## GGACT (Gamma-glutamylaminecyclotransferase) in Sus scrofa [A0A5G2QZR2]

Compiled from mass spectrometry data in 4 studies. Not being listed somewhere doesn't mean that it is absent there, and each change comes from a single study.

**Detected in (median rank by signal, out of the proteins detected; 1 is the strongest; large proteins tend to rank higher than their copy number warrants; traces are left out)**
- pancreas; #2300 of 6500 (2 studies, 2200 to 2400)
- kidney; #1700 of 3300 (1 study)
- pancreatic ductal organoids; #3900 of 8300 (1 study)